## Raver1 – Ribonucleoprotein PTB-binding 1, Mus musculus (entries 1 to 180 of 361)

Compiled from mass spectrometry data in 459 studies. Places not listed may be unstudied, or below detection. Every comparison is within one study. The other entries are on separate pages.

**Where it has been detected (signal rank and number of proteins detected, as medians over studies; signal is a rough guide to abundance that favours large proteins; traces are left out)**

  activated B cells; rank 480 of 7800 (2 studies, 420 to 550)
  Th2 cells; rank 470 of 7200 (2 studies, 330 to 600)
  dendritic cells; rank 140 of 560 (1 study)
  spleen B cells; rank 460 of 5900 (2 studies, 410 to 500)
  bone marrow inflammatory monocytes; rank 550 of 6700 (1 study)
  spleen T cells; rank 440 of 3300 (1 study)
  retinal progenitor cells; rank 570 of 4700 (1 study)
  AML cells; rank 670 of 5600 (1 study)
  CD4+ T cells; rank 700 of 6100 (9 studies, middle half 600 to 760)
  cytotoxic T cells; rank 740 of 6600 (5 studies, 560 to 870)
  blood progenitor cells; rank 830 of 8300 (1 study)
  Ba/F3 cells; rank 650 of 4900 (3 studies, 630 to 830)
  naive CD4+ T cells; rank 560 of 3500 (4 studies, 260 to 1100)
  marginal zone B cells; rank 690 of 4900 (1 study)
  splenic marginal zone B cells; rank 700 of 4900 (1 study)
  bone marrow pro/pre-B cells; rank 660 of 4200 (1 study)
  activated CD4+ T cells; rank 690 of 4600 (2 studies, 580 to 810)
  CD8+ T cells; rank 840 of 6500 (15 studies, middle half 710 to 980)
  leukemia stem cells; rank 810 of 6100 (2 studies, 800 to 820)
  MutuDC cells; rank 870 of 6400 (1 study)
  LM3 cells; rank 830 of 5800 (1 study)
  thymus; rank 1000 of 7800 (3 studies, 760 to 1800)
  preMegE bone marrow progenitors; rank 740 of 4200 (1 study)
  splenic CD4+ T cells; rank 480 of 1700 (1 study)
  CGR8 cells; rank 930 of 6000 (1 study)
  activated splenocytes; rank 860 of 5000 (1 study)
  CLU177 cells; rank 780 of 4100 (1 study)
  B cells; rank 950 of 6000 (3 studies, 570 to 1200)
  T cells; rank 870 of 5100 (4 studies, 480 to 1000)
  lineage-negative bone marrow cells; rank 780 of 4000 (1 study)
  neural stem cells; rank 780 of 4000 (3 studies, 390 to 1200)
  blood myeloid cells; rank 960 of 6000 (1 study)
  T-cell blasts; rank 800 of 4100 (1 study)
  mIMCD-3 cells; rank 890 of 5100 (2 studies, 680 to 1100)
  preCFU-E bone marrow progenitors; rank 840 of 4400 (1 study)
  LSK hematopoietic stem and progenitor cells; rank 500 of 1500 (1 study)
  naive CD8+ T cells; rank 880 of 4700 (2 studies, 870 to 890)
  somites; rank 1100 of 7500 (1 study)
  dorsal root ganglion macrophages; rank 560 of 1900 (1 study)
  hepatoma cells; rank 1200 of 8600 (1 study)
  anterior presomitic mesoderm; rank 1100 of 7500 (1 study)
  neocortex; rank 950 of 5100 (1 study)
  embryo head; rank 1100 of 7400 (1 study)
  KPK cells; rank 820 of 3700 (1 study)
  Hoxb8 progenitor cells; rank 940 of 4800 (1 study)
  bone marrow monocytes; rank 880 of 4100 (1 study)
  BMA3.1A7 cells; rank 1000 of 5500 (1 study)
  granulosa cells; rank 800 of 3200 (1 study)
  lymph node T cells; rank 1200 of 7000 (1 study)
  kidney medullary cells; rank 940 of 4200 (1 study)
  KP-1 cells; rank 880 of 3600 (1 study)
  pancreatic cancer organoids; rank 1000 of 5100 (1 study)
  posterior presomitic mesoderm; rank 1300 of 7400 (1 study)
  pancreatic cancer cells; rank 1200 of 7100 (1 study)
  small cell lung cancer cells; rank 1100 of 5700 (1 study)
  round spermatids; rank 1200 of 6100 (2 studies, 990 to 1400)
  pre-B cells; rank 840 of 3000 (2 studies, 810 to 870)
  cortical cultures; rank 510 of 1100 (1 study)
  E0771 cells; rank 1200 of 6000 (1 study)
  γδT17 cells; rank 1200 of 6100 (1 study)
  J774A.1 cells; rank 1200 of 5900 (1 study)
  microglia; rank 1300 of 6100 (8 studies, middle half 1100 to 1900)
  Neuro-2a cells; rank 1400 of 6900 (3 studies, 1300 to 2000)
  jejunum; rank 1200 of 5400 (3 studies, 1000 to 3500)
  pluripotent stem cells; rank 1400 of 7000 (1 study)
  spleen; rank 1300 of 6600 (11 studies, middle half 960 to 1700)
  immortalized macrophages; rank 1200 of 4900 (1 study)
  mast cells; rank 1400 of 6600 (1 study)
  intestinal organoids; rank 1100 of 4600 (3 studies, 1000 to 1700)
  spermatocytes; rank 1400 of 7000 (1 study)
  embryo; rank 1300 of 5700 (1 study)
  B16-F10 cells; rank 1500 of 7400 (1 study)
  liver endothelial cells; rank 1100 of 4100 (1 study)
  iKras PDAC cells; rank 1200 of 5100 (1 study)
  natural killer cells; rank 1200 of 4600 (2 studies, 920 to 1400)
  RAW264.7 cells; rank 1300 of 5300 (3 studies, 1200 to 1400)
  embryonic cerebral cortex; rank 1400 of 6200 (2 studies, 1000 to 1700)
  fibroblasts; rank 1400 of 6400 (2 studies, 570 to 2200)
  head; rank 1300 of 5800 (1 study)
  inhibitory forebrain neurons; rank 1100 of 3800 (1 study)
  neural progenitor cells; rank 1200 of 4600 (2 studies, 1200 to 1300)
  Pfa1 cells; rank 1200 of 4100 (1 study)
  embryonic stem cells; rank 1300 of 4900 (26 studies, middle half 1100 to 1600)
  ovary; rank 1500 of 6900 (2 studies, 1500 to 1600)
  spinal cord macrophages; rank 1700 of 8400 (1 study)
  immortalized bone marrow-derived macrophages; rank 1200 of 4400 (5 studies, 920 to 1600)
  lung adenocarcinoma cells; rank 1400 of 5500 (1 study)
  induced regulatory T cells; rank 1200 of 3800 (1 study)
  CT26 cells; rank 880 of 2100 (1 study)
  forepaw; rank 1100 of 3500 (1 study)
  gastruloids; rank 1400 of 5000 (1 study)
  ML-1 cells; rank 1700 of 7000 (1 study)
  glomeruli; rank 2000 of 9700 (1 study)
  peritoneal mast cells; rank 1400 of 4700 (1 study)
  blood basophils; rank 1200 of 3700 (1 study)
  pancreatic epithelial cells; rank 1500 of 5400 (1 study)
  cardiac outflow tract; rank 1600 of 6200 (1 study)
  BV-2 cells; rank 1600 of 6100 (4 studies, 1400 to 2500)
  activated T cells; rank 1000 of 2300 (1 study)
  C2C12 cells; rank 1600 of 6100 (2 studies, 1500 to 1800)
  ileum; rank 1700 of 6100 (1 study)
  Hoxb8-derived neutrophils; rank 1300 of 3900 (1 study)
  intestinal epithelial cells; rank 1800 of 7300 (1 study)
  Hoxb8-derived macrophages; rank 1500 of 5100 (2 studies, 1300 to 1800)
  pancreatic islets; rank 1700 of 5900 (5 studies, 1600 to 3100)
  bone marrow neutrophils; rank 1400 of 4000 (3 studies, 1200 to 2100)
  small intestine epithelium; rank 1400 of 4200 (2 studies, 1100 to 1700)
  Th17 cells; rank 1500 of 4600 (2 studies, 640 to 2300)
  LLC cells; rank 1600 of 5500 (1 study)
  embryonic fibroblasts; rank 1600 of 5300 (24 studies, middle half 1200 to 2000)
  IMG microglial cells; rank 2000 of 7700 (2 studies, 1800 to 2100)
  bEnd.3 cells; rank 1600 of 5300 (2 studies, 1500 to 1800)
  spinal cord stem cell cultures; rank 1600 of 4900 (1 study)
  skin fibroblasts; rank 1700 of 5400 (1 study)
  cortical neurons (Mus musculus with West Nile virus); rank 1600 of 4800 (1 study)
  liver sinusoidal endothelial cells; rank 1800 of 6500 (1 study)
  lung tumor; rank 1600 of 5000 (2 studies, 650 to 2600)
  RAW264.7 cells (Mus musculus with Streptococcus suis); rank 1200 of 2800 (1 study)
  hematopoietic progenitor cells; rank 1900 of 6600 (1 study)
  cortical thymic epithelial cells; rank 1200 of 2900 (1 study)
  kidney abscess (Mus musculus with Staphylococcus aureus); rank 1100 of 2100 (1 study)
  colon epithelial cells; rank 1600 of 4700 (5 studies, 800 to 2900)
  Pfa1 embryonic fibroblasts; rank 1000 of 1900 (1 study)
  osteoclasts; rank 1400 of 3400 (1 study)
  primary myoblasts; rank 1700 of 5000 (2 studies, 1300 to 2100)
  stomach; rank 2100 of 7700 (3 studies, 2000 to 3800)
  mammary tumor cells; rank 1300 of 2800 (2 studies, 900 to 1600)
  peritoneal exudate cells; rank 1700 of 4700 (1 study)
  lung fibroblasts; rank 2100 of 7100 (1 study)
  distal colon; rank 1900 of 6000 (1 study)
  MEF cells; rank 1800 of 5100 (1 study)
  proximal colon; rank 1900 of 5900 (1 study)
  bone marrow; rank 1700 of 4400 (4 studies, 970 to 2200)
  MPC3 cells; rank 1300 of 2500 (1 study)
  small intestine; rank 2000 of 6000 (2 studies)
  bone marrow-derived macrophages; rank 2000 of 6100 (9 studies, middle half 1800 to 2200)
  spinal cord neural stem cells; rank 1900 of 5400 (1 study)
  brain endothelial cells; rank 1900 of 5500 (3 studies, 1300 to 2800)
  B16 cells; rank 2000 of 5600 (1 study)
  cecum; rank 1700 of 4200 (1 study)
  NIH-3T3 cells; rank 1900 of 4900 (7 studies, 1000 to 1900)
  MIN6 cells; rank 2000 of 5600 (2 studies, 1600 to 2400)
  cortical GFP-negative cells; rank 1700 of 3900 (2 studies)
  NCU10K cells; rank 1700 of 3600 (1 study)
  neuroblastoma tumor; rank 2500 of 8200 (2 studies, 1500 to 3500)
  cultured microglia; rank 2300 of 7000 (1 study)
  subcutaneous adipose tissue; rank 2200 of 6200 (2 studies, 1600 to 2800)
  glomerular endothelial cells; rank 1800 of 4000 (1 study)
  lung neutrophils; rank 1800 of 4000 (2 studies)
  forearm bone; rank 2300 of 6400 (1 study)
  alveolar type 2 cells; rank 1700 of 3700 (1 study)
  blastocyst; rank 1900 of 4400 (3 studies, 1400 to 2600)
  cancer-associated fibroblasts; rank 2100 of 5500 (1 study)
  intestine; rank 2200 of 6000 (4 studies, 1600 to 2700)
  fetal liver HSPCs; rank 1700 of 3300 (1 study)
  preosteoclasts; rank 2200 of 5600 (1 study)
  bone marrow-derived dendritic cells; rank 1700 of 3200 (1 study)
  colon epithelium (Mus musculus with Citrobacter rodentium); rank 2300 of 6300 (1 study)
  colon (Mus musculus with Citrobacter rodentium); rank 2000 of 4700 (1 study)
  femur; rank 2400 of 6200 (1 study)
  Y1 cells; rank 1700 of 3400 (1 study)
  testis; rank 2300 of 5900 (7 studies, 1100 to 2800)
  mesangial cells; rank 1800 of 3500 (1 study)
  kidney glomerulus; rank 2800 of 8800 (1 study)
  lung tumor-derived cells; rank 1400 of 2000 (1 study)
  visceral adipose tissue; rank 2400 of 6300 (2 studies, 1900 to 2900)
  muscle stem cells; rank 2300 of 5900 (2 studies, 2000 to 2700)
  GT1-7 cells; rank 1900 of 3700 (1 study)
  spermatogonia; rank 2400 of 5900 (2 studies, 1600 to 3100)
  glomerulus; rank 2500 of 6300 (3 studies, 1800 to 2600)
  forebrain; rank 2700 of 7600 (1 study)
  calvarial osteoblasts; rank 2200 of 4800 (1 study)
  macrophages; rank 2300 of 5500 (2 studies, 1600 to 3100)
  NSC-34 cells; rank 2500 of 6300 (1 study)
  abscess interface (Mus musculus with Staphylococcus aureus); rank 1500 of 2200 (1 study)
  muscle satellite cells; rank 1700 of 2700 (1 study)
  pelvis; rank 2500 of 6100 (1 study)
  colon; rank 2300 of 4800 (7 studies, 1900 to 2500)
  N9 microglia; rank 2600 of 6300 (1 study)
  quadriceps muscle; rank 2100 of 4000 (1 study)